== rbsB, D-ribose/D-allose-binding protein, Pseudomonas aeruginosa ==

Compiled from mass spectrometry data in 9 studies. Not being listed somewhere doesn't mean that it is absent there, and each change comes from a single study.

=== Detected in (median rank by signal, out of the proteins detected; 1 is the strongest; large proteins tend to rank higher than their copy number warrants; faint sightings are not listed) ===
* pellicle biofilm	rank 380 of 1800 (1 study)
* cultured cells	rank 690 of 3300 (6 studies, 380 to 1600)
* cultured cells (Pseudomonas aeruginosa with Pseudomonas phage phiKZ)	rank 1500 of 2700 (1 study)

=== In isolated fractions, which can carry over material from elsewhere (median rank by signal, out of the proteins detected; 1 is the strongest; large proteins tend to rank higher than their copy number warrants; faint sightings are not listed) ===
* cultured cells, membranes	rank 840 of 3600 (1 study)

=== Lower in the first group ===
* Pseudomonas aeruginosa cultured in LB medium to early stationary phase | oxaborole-resistant mutant 5 vs wild type | 2x (n=4)
* Pseudomonas aeruginosa cultured in LB medium to early stationary phase | oxaborole-resistant mutant 7 vs wild type | 1.9x (n=4)
* Pseudomonas aeruginosa cultured in LB medium to early stationary phase | oxaborole-resistant mutant 11 vs wild type | 1.6x (n=4)
* Pseudomonas aeruginosa UCBPP-PA14 cells in MOPS minimal medium | nutrient-replete growth vs 48 h nitrogen starvation | 4x (n=4)

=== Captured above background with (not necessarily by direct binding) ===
* probe-labelled, biotin-enriched proteins from Pseudomonas aeruginosa PAO1 cells | heme probe IW02 vs DMSO | 2.1x (n=4)